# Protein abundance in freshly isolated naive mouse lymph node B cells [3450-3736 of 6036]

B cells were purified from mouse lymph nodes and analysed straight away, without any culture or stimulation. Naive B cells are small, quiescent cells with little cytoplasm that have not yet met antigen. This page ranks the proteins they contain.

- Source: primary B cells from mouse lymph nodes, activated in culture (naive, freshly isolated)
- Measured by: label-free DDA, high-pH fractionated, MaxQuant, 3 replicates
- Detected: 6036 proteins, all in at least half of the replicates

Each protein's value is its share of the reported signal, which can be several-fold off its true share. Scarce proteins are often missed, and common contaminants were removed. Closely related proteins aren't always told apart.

- Commd5	13 ppm
- Gnpat	13 ppm
- Sap30bp	13 ppm
- Cnot6l	13 ppm
- Dnajb6	13 ppm
- Atg7	12 ppm
- Etnk1	12 ppm
- Gphn	12 ppm
- Pdxdc1	12 ppm
- Stk11ip	12 ppm
- Naglu	12 ppm
- Gabpb2	12 ppm
- Chmp2b	12 ppm
- Mcm3ap	12 ppm
- Nfkbie	12 ppm
- Mrps7	12 ppm
- Sephs2	12 ppm
- Ppm1f	12 ppm
- Thyn1	12 ppm
- Pi4k2a	12 ppm
- Pigk	12 ppm
- Chkb	12 ppm
- Wdr89	12 ppm
- Ccdc137	12 ppm
- Msl1	12 ppm
- Retreg3	12 ppm
- Igkv9-120	12 ppm
- Faim	12 ppm
- Atp6v1f	12 ppm
- Chchd2	12 ppm
- Hs1bp3	12 ppm
- rp9	12 ppm
- Fadd	12 ppm
- Ahcyl2	12 ppm
- Ap1s3	12 ppm
- Ttc33	12 ppm
- Imp4	12 ppm
- Coq8a	12 ppm
- Trappc1	12 ppm
- Tbrg4	12 ppm
- Taf2	12 ppm
- Cnot7	12 ppm
- Whr1	12 ppm
- Adss1	12 ppm
- Gnl3l	12 ppm
- Cdk7	12 ppm
- Napsa	12 ppm, found in 2 of 3
- Bloc1s2	12 ppm
- Cbll1	12 ppm
- Anapc2	12 ppm
- Akt2	12 ppm
- Acsl4	12 ppm
- Tmem87a	12 ppm
- Larp4b	12 ppm
- Nop53	12 ppm
- Mpi	12 ppm
- Xpot	12 ppm
- Poc5	12 ppm
- Pex14	12 ppm
- Cyp20a1	12 ppm
- Srek1	12 ppm
- Soat1	12 ppm
- Psmg2	12 ppm
- Pfdn5	12 ppm
- Ufm1	12 ppm, found in 2 of 3
- Timm23	12 ppm
- Rab8b	12 ppm
- Ssna1	12 ppm, found in 2 of 3
- Snip1	12 ppm
- Lage3	12 ppm
- Yju2	12 ppm
- Pom121	12 ppm
- Selenos	12 ppm
- Rufy3	12 ppm
- Tpp1	12 ppm
- Crat	12 ppm
- Cwf19l2	12 ppm
- Mdm1	12 ppm
- Sdr39u1	12 ppm
- Rhot2	12 ppm
- Rpap1	12 ppm
- Sh3bp2	12 ppm
- Asf1a	12 ppm
- Glmn	12 ppm
- Nucb2	12 ppm
- Runx3	12 ppm
- Cenpa	12 ppm
- Ptcd2	12 ppm
- Hycc1	12 ppm
- Mapkapk5	12 ppm, found in 2 of 3
- Arrb2	12 ppm
- Ltn1	12 ppm
- Mtmr1	12 ppm
- Nudt2	12 ppm
- Ehd3	12 ppm
- Rabif	12 ppm
- Eif4enif1	12 ppm
- Bckdk	12 ppm
- Nfu1	12 ppm
- Qrsl1	11 ppm
- Cxxc5	11 ppm
- Senp1	11 ppm
- Polr2d	11 ppm
- Mfn2	11 ppm
- Tom1	11 ppm
- Lrrc40	11 ppm
- Iba57	11 ppm
- Mettl26	11 ppm
- Rpusd2	11 ppm
- Fam133b	11 ppm
- Commd2	11 ppm
- Tssc4	11 ppm
- Ino80	11 ppm
- Osbpl11	11 ppm
- Heatr6	11 ppm
- Osbpl5	11 ppm
- Mrpl4	11 ppm
- Lrrc8c	11 ppm
- Dapk3	11 ppm
- Ftsj1	11 ppm
- Inpp5b	11 ppm
- Polr3c	11 ppm
- Ubl4a	11 ppm
- Rchy1	11 ppm
- Uchl1	11 ppm
- Dpm3	11 ppm
- Anapc7	11 ppm
- Oxr1	11 ppm
- Jmjd1c	11 ppm
- Klhl14	11 ppm
- Mrps26	11 ppm
- Znf536	11 ppm
- Smc1b	11 ppm
- Gigyf2	11 ppm
- Prkdc	11 ppm
- Nsmce2	11 ppm
- Dcaf11	11 ppm
- Glb1	11 ppm
- Gfer	11 ppm
- Wars2	11 ppm
- Unc119	11 ppm
- Stard10	11 ppm
- Aamdc	11 ppm
- Lyrm4	11 ppm
- Scamp2	11 ppm
- Pfkfb3	11 ppm
- Rptor	11 ppm
- Pptc7	11 ppm
- Rictor	11 ppm
- Ifit1	11 ppm
- Mtif2	11 ppm
- Dglucy	11 ppm
- Cyb5r1	11 ppm
- Cd2	11 ppm
- Mtmr12	11 ppm
- Phc2	11 ppm
- Dut	11 ppm
- Auh	11 ppm
- Tcp11l2	11 ppm
- Tbcel	11 ppm
- Nfatc3	11 ppm
- Ctsb	11 ppm
- Cdk5rap2	11 ppm
- Ptgr1	11 ppm
- Rbm38/Rbm24	11 ppm
- Rasa2	11 ppm
- Mif4gd	11 ppm
- Polr1e	11 ppm
- Arl3	11 ppm
- Ddx20	11 ppm
- Mrpl24	11 ppm
- Mrpl14	11 ppm
- Wdr4	11 ppm
- Apoo	11 ppm
- Card19	11 ppm
- Wdr7	11 ppm
- Tbp/Tbpl2	11 ppm
- Med12	11 ppm
- Chrac1	11 ppm
- Opa3	11 ppm
- Mrpl23	11 ppm
- Mtnd1	11 ppm
- Tm9sf4	11 ppm
- Pals2	11 ppm
- Map3k1	11 ppm
- Lgmn	11 ppm
- Emc3	11 ppm
- Stam2	11 ppm
- Tor1a	11 ppm
- Card6	11 ppm
- Gpalpp1	11 ppm
- Ap4m1	11 ppm
- Brap	11 ppm
- Dapp1	11 ppm
- Jagn1	11 ppm
- Abitram	11 ppm
- Med17	11 ppm
- Prune1	11 ppm
- Vps37b	11 ppm
- Ano6	11 ppm
- Hdac7	11 ppm
- Glipr2	11 ppm
- Oas1a	10 ppm
- Sdcbp	10 ppm
- Flot2	10 ppm
- Nudcd2	10 ppm
- Arl14ep	10 ppm
- Nab2	10 ppm
- Synj2bp	10 ppm
- Exoc3	10 ppm
- Suv39h1	10 ppm
- Vcf1	10 ppm
- Mrps17	10 ppm
- Mix23	10 ppm
- Irgq	10 ppm
- Txnl4a	10 ppm
- Zw10	10 ppm
- Tmem254	10 ppm
- Prex1	10 ppm
- Tdrd7	10 ppm
- Zbtb7a	10 ppm
- Mapk11	10 ppm
- Ube2d1	10 ppm
- Ercc2	10 ppm
- Pou2f1	10 ppm
- Endog	10 ppm
- Gys1	10 ppm
- Acot7	10 ppm
- Lmf2	10 ppm
- Mgmt	10 ppm
- Calhm2	10 ppm
- Mrpl45	10 ppm
- Terf1	10 ppm
- Kifbp	10 ppm
- Zfpl1	10 ppm
- Actn1	10 ppm
- Emsy	10 ppm
- Ndufaf3	10 ppm
- Agpat1	10 ppm
- Dnajb4	10 ppm
- Fahd2a	10 ppm
- Tbc1d17	10 ppm
- Odf2	10 ppm
- Mrpl1	10 ppm
- Mad2l1	10 ppm
- Mapk9	10 ppm
- Gcc1	10 ppm
- Ralb	10 ppm
- Q8C5K5 – Uncharacterized protein CXorf38 homolog	10 ppm
- Gpatch11	10 ppm
- Gtf2h2	10 ppm
- Nacc1	10 ppm
- Mrpl2	10 ppm
- Pnpla7	10 ppm
- Gnpda2	10 ppm
- Gimap5	10 ppm
- Ttc5	10 ppm
- Use1	10 ppm
- Tank	10 ppm
- Ivns1abp	10 ppm
- Bicra	10 ppm
- Atg4b	10 ppm
- Suox	10 ppm
- Tmed8	10 ppm
- Dhrs7b	10 ppm
- Tango2	10 ppm
- Tmem201	10 ppm
- Ripk2	10 ppm
- Mrm3	10 ppm
- Ubr7	10 ppm
- Rasgrp3	10 ppm
- Pold4	10 ppm
- Ehmt2	10 ppm
- Ppp1r12c	9.9 ppm
- Ezh2	9.9 ppm
- Naga	9.9 ppm
- Tnpo2	9.9 ppm
- Eml1	9.9 ppm
- Cdk19	9.9 ppm
- Vkorc1l1	9.9 ppm
- Spg11	9.8 ppm
- Clpx	9.8 ppm
- Rbpj	9.8 ppm
- Sord	9.8 ppm
- Znfx1	9.8 ppm
- Timm29	9.8 ppm
- Isca2	9.8 ppm